# Protein abundance in whole brain of uninjured adult male C57BL/6 mice [1-251 of 3018]

Whole brains from uninjured adult male C57BL/6 mice were homogenized in urea, digested with trypsin and analysed by label-free shotgun proteomics. These animals served as the naive controls in a study of repetitive mild closed head injury and complement inhibition.

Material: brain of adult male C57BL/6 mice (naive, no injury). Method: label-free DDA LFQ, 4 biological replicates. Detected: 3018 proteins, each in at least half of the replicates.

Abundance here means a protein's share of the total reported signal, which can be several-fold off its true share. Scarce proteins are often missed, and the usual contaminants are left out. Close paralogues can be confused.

1. Tuba1a/Tuba3a, Tubulin alpha-1A chain	5.3%
2. Tubb4b, Tubulin beta-4B chain	5.2%
3. Actg1, Actin, cytoplasmic 2	4.4%
4. Atp1a3, Sodium/potassium-transporting ATPase subunit alpha-3	2%
5. Ckb, Creatine kinase B-type	2%
6. Mbp, Myelin basic protein	2%
7. Dpysl2, Dihydropyrimidinase-related protein 2	1.6%
8. Gapdh, Glyceraldehyde-3-phosphate dehydrogenase	1.5%
9. Plp1, Myelin proteolipid protein	1.3%
10. Tubb2a, Tubulin beta-2A chain	1.3%
11. Atp5f1b, ATP synthase F(1) complex catalytic subunit beta, mitochondrial	1.3%
12. Cltc, Clathrin heavy chain 1	1.3%
13. Cnp, 2',3'-cyclic-nucleotide 3'-phosphodiesterase	0.98%
14. Pkm, Pyruvate kinase PKM	0.97%
15. Sptan1, Spectrin alpha chain, non-erythrocytic 1	0.91%
16. Calm3/Calm2/Calm1, Calmodulin-3	0.89%
17. Atp5f1a, ATP synthase F(1) complex subunit alpha, mitochondrial	0.87%
18. Aldoa, Fructose-bisphosphate aldolase A	0.83%
19. Eno1, Alpha-enolase	0.79%
20. Slc25a4, ADP/ATP translocase 1	0.76%
21. Stxbp1, Syntaxin-binding protein 1	0.72%
22. Hspa8, Heat shock cognate 71 kDa protein	0.71%
23. Mdh2, Malate dehydrogenase, mitochondrial	0.65%
24. Syn1, Synapsin-1	0.65%
25. Ywhae, 14-3-3 protein epsilon	0.6%
26. Ppia, Peptidyl-prolyl cis-trans isomerase A	0.56%
27. Atp1b1, Sodium/potassium-transporting ATPase subunit beta-1	0.55%
28. Sptbn1, Spectrin beta chain, non-erythrocytic 1	0.54%
29. Ywhaz, 14-3-3 protein zeta/delta	0.54%
30. Aco2, Aconitate hydratase, mitochondrial	0.51%
31. Dnm1, Dynamin-1	0.46%
32. Gnao1, Guanine nucleotide-binding protein G(o) subunit alpha	0.46%
33. Ywhag, 14-3-3 protein gamma	0.44%
34. Glul, Glutamine synthetase	0.43%
35. Eno2, Gamma-enolase	0.42%
36. Pgk1, Phosphoglycerate kinase 1	0.42%
37. Tpi1, Triosephosphate isomerase	0.41%
38. Rps27a/Uba52/Ubb/…, Ubiquitin-ribosomal protein eS31 fusion protein	0.41%
39. Tubb3, Tubulin beta-3 chain	0.41%
40. Nsf, Vesicle-fusing ATPase	0.4%
41. Camk2a, Calcium/calmodulin-dependent protein kinase type II subunit alpha	0.39%
42. Tuba1b, Tubulin alpha-1B chain	0.39%
43. Atp6v1a, V-type proton ATPase catalytic subunit A	0.39%
44. Slc1a2, Excitatory amino acid transporter 2	0.38%
45. Vdac1, Non-selective voltage-gated ion channel VDAC1	0.38%
46. Hsp90aa1, Heat shock protein HSP 90-alpha	0.36%
47. Got1, Aspartate aminotransferase, cytoplasmic	0.36%
48. Gdi1, Rab GDP dissociation inhibitor alpha	0.35%
49. Dync1h1, Cytoplasmic dynein 1 heavy chain 1	0.34%
50. Hk1, Hexokinase-1	0.33%
51. Got2, Aspartate aminotransferase, mitochondrial	0.33%
52. Ldhb, L-lactate dehydrogenase B chain	0.33%
53. Mdh1, Malate dehydrogenase, cytoplasmic	0.33%
54. Ckmt1, Creatine kinase U-type, mitochondrial	0.32%
55. Camk2b, Calcium/calmodulin-dependent protein kinase type II subunit beta	0.31%
56. Pebp1, Phosphatidylethanolamine-binding protein 1	0.31%
57. Tuba4a, Tubulin alpha-4A chain	0.31%
58. Pgam1, Phosphoglycerate mutase 1	0.31%
59. Gnb2, Guanine nucleotide-binding protein G(I)/G(S)/G(T) subunit beta-2	0.31%
60. H2bc4/H2bc18/H2bc9/…, Histone H2B type 1-C/E/G	0.31%
61. Map2, Microtubule-associated protein 2	0.29%
62. Uchl1, Ubiquitin carboxyl-terminal hydrolase isozyme L1	0.28%
63. Basp1, Brain acid soluble protein 1	0.28%
64. Cox5a, Cytochrome c oxidase subunit 5A, mitochondrial	0.28%
65. Atp1a2, Sodium/potassium-transporting ATPase subunit alpha-2	0.27%
66. Syn2, Synapsin-2	0.27%
67. Eef1a1, Elongation factor 1-alpha 1	0.26%
68. Cfl1, Cofilin-1	0.25%
69. Nefl, Neurofilament light polypeptide	0.25%
70. Ap2b1, AP-2 complex subunit beta	0.25%
71. Ppp3ca, Protein phosphatase 3 catalytic subunit alpha	0.25%
72. Cs, Citrate synthase, mitochondrial	0.24%
73. Atp6v1b2, V-type proton ATPase subunit B, brain isoform	0.24%
74. Map1a, Microtubule-associated protein 1A	0.24%
75. Gpm6a, Neuronal membrane glycoprotein M6-a	0.24%
76. Syt1, Synaptotagmin-1	0.24%
77. Hsp90ab1, Heat shock protein HSP 90-beta	0.23%
78. Atp1a1, Sodium/potassium-transporting ATPase subunit alpha-1	0.23%
79. Ina, Alpha-internexin	0.23%
80. Tubb5, Tubulin beta-5 chain	0.23%
81. Hspd1, 60 kDa heat shock protein, mitochondrial	0.22%
82. Gpi, Glucose-6-phosphate isomerase	0.21%
83. Gnb1, Guanine nucleotide-binding protein G(I)/G(S)/G(T) subunit beta-1	0.21%
84. Hbb-b1/Hbb-b2, Hemoglobin subunit beta-1	0.21%
85. Cntn1, Contactin-1	0.2%
86. Nefm, Neurofilament medium polypeptide	0.2%
87. Slc25a12, Electrogenic aspartate/glutamate antiporter SLC25A12, mitochondrial	0.2%
88. Ap2a1, AP-2 complex subunit alpha-1	0.2%
89. Stx1b, Syntaxin-1B	0.19%
90. Glud1, Glutamate dehydrogenase 1, mitochondrial	0.19%
91. Uba1, Ubiquitin-like modifier-activating enzyme 1	0.18%
92. Aldoc, Fructose-bisphosphate aldolase C	0.18%
93. Ncam1, Neural cell adhesion molecule 1	0.18%
94. Crmp1, Dihydropyrimidinase-related protein 1	0.18%
95. Uqcrc1, Cytochrome b-c1 complex subunit 1, mitochondrial	0.17%
96. Thy1, Thy-1 membrane glycoprotein	0.17%
97. Abat, 4-aminobutyrate aminotransferase, mitochondrial	0.17%
98. Atp2b2, Plasma membrane calcium-transporting ATPase 2	0.17%
99. Map1b, Microtubule-associated protein 1B	0.17%
100. Vcp, Transitional endoplasmic reticulum ATPase	0.16%
101. Slc25a3, Solute carrier family 25 member 3	0.16%
102. Snap25, Synaptosomal-associated protein 25	0.16%
103. Tubb4a, Tubulin beta-4A chain	0.16%
104. Ank2, Ankyrin-2	0.16%
105. Eef1a2, Elongation factor 1-alpha 2	0.16%
106. Septin5, Septin-5	0.16%
107. Slc25a5, ADP/ATP translocase 2	0.15%
108. Ywhab, 14-3-3 protein beta/alpha	0.15%
109. Tnr, Tenascin-R	0.15%
110. Pfkm, ATP-dependent 6-phosphofructokinase, muscle type	0.15%
111. Mtco2, Cytochrome c oxidase subunit 2	0.15%
112. H2ac20/Hist2h2aa1, Histone H2A type 2-C	0.14%
113. Prdx6, Peroxiredoxin-6	0.14%
114. Ldha, L-lactate dehydrogenase A chain	0.14%
115. Uqcrc2, Cytochrome b-c1 complex subunit 2, mitochondrial	0.14%
116. Pygb, Glycogen phosphorylase, brain form	0.14%
117. Prdx5, Peroxiredoxin-5, mitochondrial	0.14%
118. Ndufs1, NADH-ubiquinone oxidoreductase 75 kDa subunit, mitochondrial	0.14%
119. Snap91, Clathrin coat assembly protein AP180	0.14%
120. Ndrg2, Protein NDRG2	0.13%
121. Ppp2r1a, Serine/threonine-protein phosphatase 2A 65 kDa regulatory subunit A alpha isoform	0.13%
122. Atp6v0a1, V-type proton ATPase 116 kDa subunit a 1	0.13%
123. Snca, Alpha-synuclein	0.13%
124. Vdac2, Non-selective voltage-gated ion channel VDAC2	0.13%
125. Ap2a2, AP-2 complex subunit alpha-2	0.13%
126. Atp5pb, ATP synthase peripheral stalk subunit b, mitochondrial	0.13%
127. Idh3a, Isocitrate dehydrogenase [NAD] subunit alpha, mitochondrial	0.12%
128. Actn1, Alpha-actinin-1	0.12%
129. Arf5, ADP-ribosylation factor 5	0.12%
130. Septin7, Septin-7	0.12%
131. Vsnl1, Visinin-like protein 1	0.12%
132. Atp2b1, Plasma membrane calcium-transporting ATPase 1	0.12%
133. Vcpip1, Deubiquitinating protein VCPIP1	0.12%
134. Amph, Amphiphysin	0.12%
135. Rab3a, Ras-related protein Rab-3A	0.12%
136. Hba, Hemoglobin subunit alpha	0.12%
137. Atp6v0d1, V-type proton ATPase subunit d 1	0.12%
138. Slc1a3, Excitatory amino acid transporter 1	0.12%
139. Rtn1, Reticulon-1	0.11%
140. Map6, Microtubule-associated protein 6	0.11%
141. Pacsin1, Protein kinase C and casein kinase substrate in neurons protein 1	0.11%
142. Atp5pd, ATP synthase peripheral stalk subunit d, mitochondrial	0.11%
143. Eef2, Elongation factor 2	0.11%
144. Gstm1, Glutathione S-transferase Mu 1	0.11%
145. Sh3gl2, Endophilin-A1	0.11%
146. Pdhb, Pyruvate dehydrogenase E1 component subunit beta, mitochondrial	0.11%
147. Nme1, Nucleoside diphosphate kinase A	0.11%
148. Plec, Plectin	0.11%
149. Vamp2, Vesicle-associated membrane protein 2	0.11%
150. Cox4i1, Cytochrome c oxidase subunit 4 isoform 1, mitochondrial	0.11%
151. Ap2m1, AP-2 complex subunit mu	0.11%
152. Ogdh, 2-oxoglutarate dehydrogenase complex component E1	0.11%
153. Ncdn, Neurochondrin	0.11%
154. Mif, Macrophage migration inhibitory factor	0.11%
155. Pdha1, Pyruvate dehydrogenase E1 component subunit alpha, somatic form, mitochondrial	0.11%
156. Epb41l3, Band 4.1-like protein 3	0.11%
157. Synj1, Synaptojanin-1	0.1%
158. Sod2, Superoxide dismutase [Mn], mitochondrial	0.1%
159. Atp6v1e1, V-type proton ATPase subunit E 1	0.1%
160. Tkt, Transketolase	0.099%
161. Ca2, Carbonic anhydrase 2	0.098%
162. Sucla2, Succinate--CoA ligase [ADP-forming] subunit beta, mitochondrial	0.098%
163. Stx1a, Syntaxin-1A	0.097%
164. Cycs, Cytochrome c, somatic	0.096%
165. Dlat, Dihydrolipoyllysine-residue acetyltransferase component of pyruvate dehydrogenase complex, mitochondrial	0.096%
166. Fasn, Fatty acid synthase	0.095%
167. Atp2a2, Sarcoplasmic/endoplasmic reticulum calcium ATPase 2	0.095%
168. Syp, Synaptophysin	0.095%
169. Myh10, Myosin-10	0.095%
170. Vdac3, Non-selective voltage-gated ion channel VDAC3	0.095%
171. Cand1, Cullin-associated NEDD8-dissociated protein 1	0.094%
172. Nfasc, Neurofascin	0.094%
173. Prdx2, Peroxiredoxin-2	0.094%
174. Sirt2, NAD-dependent protein deacetylase sirtuin-2	0.094%
175. Arhgdia, Rho GDP-dissociation inhibitor 1	0.093%
176. Hspa4, Heat shock 70 kDa protein 4	0.093%
177. Gpd2, Glycerol-3-phosphate dehydrogenase, mitochondrial	0.092%
178. Ywhaq, 14-3-3 protein theta	0.091%
179. Ywhah, 14-3-3 protein eta	0.089%
180. Atp5f1c, ATP synthase F(1) complex subunit gamma, mitochondrial	0.089%
181. Cadps, Calcium-dependent secretion activator 1	0.089%
182. Dld, Dihydrolipoyl dehydrogenase, mitochondrial	0.089%
183. Rab6b, Ras-related protein Rab-6B	0.088%
184. Ppp3r1, Calcineurin subunit B type 1	0.088%
185. Gda, Guanine deaminase	0.087%
186. Mapk1, Mitogen-activated protein kinase 1	0.086%
187. Arf1, ADP-ribosylation factor 1	0.085%
188. H4c1, Histone H4	0.085%
189. Slc12a5, Solute carrier family 12 member 5	0.084%
190. Atp1b2, Sodium/potassium-transporting ATPase subunit beta-2	0.084%
191. Atp5po, ATP synthase peripheral stalk subunit OSCP, mitochondrial	0.083%
192. Slc25a11, Mitochondrial 2-oxoglutarate/malate carrier protein	0.083%
193. Plcb1, 1-phosphatidylinositol 4,5-bisphosphate phosphodiesterase beta-1	0.082%
194. Ndufv1, NADH dehydrogenase [ubiquinone] flavoprotein 1, mitochondrial	0.082%
195. Wdr1, WD repeat-containing protein 1	0.082%
196. Hspa12a, Heat shock 70 kDa protein 12A	0.081%
197. Sdha, Succinate dehydrogenase [ubiquinone] flavoprotein subunit, mitochondrial	0.081%
198. Hnrnpa2b1, Heterogeneous nuclear ribonucleoproteins A2/B1	0.081%
199. Fh, Fumarate hydratase, mitochondrial	0.08%
200. Gdi2, Rab GDP dissociation inhibitor beta	0.079%
201. Pfkp, ATP-dependent 6-phosphofructokinase, platelet type	0.078%
202. Add1, Alpha-adducin	0.078%
203. H3-3a/H3-5, Histone H3.3	0.078%
204. Gls, Glutaminase kidney isoform, mitochondrial	0.077%
205. Dynll2, Dynein light chain 2, cytoplasmic	0.077%
206. Prkcg, Protein kinase C gamma type	0.077%
207. Mapt, Microtubule-associated protein tau	0.077%
208. Sncb, Beta-synuclein	0.077%
209. Usp5, Ubiquitin carboxyl-terminal hydrolase 5	0.077%
210. Prdx1, Peroxiredoxin-1	0.076%
211. Dmxl2, DmX-like protein 2	0.076%
212. Dnm1l, Dynamin-1-like protein	0.075%
213. Npepps, Puromycin-sensitive aminopeptidase	0.075%
214. Tppp, Tubulin polymerization-promoting protein	0.074%
215. Myo5a, Unconventional myosin-Va	0.074%
216. Atp6v1h, V-type proton ATPase subunit H	0.074%
217. Nrgn, Neurogranin	0.073%
218. Camkv, CaM kinase-like vesicle-associated protein	0.073%
219. Atp6v1c1, V-type proton ATPase subunit C 1	0.072%
220. Acat1, Acetyl-CoA acetyltransferase, mitochondrial	0.072%
221. Capzb, F-actin-capping protein subunit beta	0.071%
222. Oxct1, Succinyl-CoA:3-ketoacid coenzyme A transferase 1, mitochondrial	0.071%
223. Rtn4, Reticulon-4	0.07%
224. Napb, Beta-soluble NSF attachment protein	0.07%
225. Hnrnpk, Heterogeneous nuclear ribonucleoprotein K	0.07%
226. Ak1, Adenylate kinase isoenzyme 1	0.069%
227. Stip1, Stress-induced-phosphoprotein 1	0.069%
228. Fscn1, Fascin	0.068%
229. Gstp1/Gstp2, Glutathione S-transferase P 1	0.068%
230. Slc3a2, Amino acid transporter heavy chain SLC3A2	0.068%
231. Cox6b1, Cytochrome c oxidase subunit 6B1	0.068%
232. Ppp1ca, Serine/threonine-protein phosphatase PP1-alpha catalytic subunit	0.068%
233. Atp5f1d, ATP synthase F(1) complex subunit delta, mitochondrial	0.068%
234. Immt, MICOS complex subunit Mic60	0.067%
235. Hpca, Neuron-specific calcium-binding protein hippocalcin	0.067%
236. Uqcrfs1, Cytochrome b-c1 complex subunit Rieske, mitochondrial	0.067%
237. Nckap1, Nck-associated protein 1	0.066%
238. Bin1, Myc box-dependent-interacting protein 1	0.066%
239. Coro1a, Coronin-1A	0.066%
240. Ppp2cb, Serine/threonine-protein phosphatase 2A catalytic subunit beta isoform	0.066%
241. Tpm3, Tropomyosin alpha-3 chain	0.065%
242. Septin3, Neuronal-specific septin-3	0.065%
243. Slc25a22, Mitochondrial glutamate carrier 1	0.065%
244. Bsn, Protein bassoon	0.065%
245. Acot7, Cytosolic acyl coenzyme A thioester hydrolase	0.064%
246. Tubb6, Tubulin beta-6 chain	0.064%, detected in 3 of 4
247. Actr3, Actin-related protein 3	0.064%
248. Gstm5, Glutathione S-transferase Mu 5	0.064%
249. Bcan, Brevican core protein	0.064%
250. Tmsb4x, Thymosin beta-4	0.063%
251. Cap1, Adenylyl cyclase-associated protein 1	0.063%

Cytoskeletal tubulins and cytoplasmic actin lead the list, followed by the neuron-specific sodium pump subunit Atp1a3, brain creatine kinase and the myelin proteins Mbp, Plp1 and Cnp. Synaptic vesicle machinery such as synapsin-1, Stxbp1 and dynamin-1 ranks high, as expected for whole brain. Serotransferrin is detected at low level and may partly come from residual blood.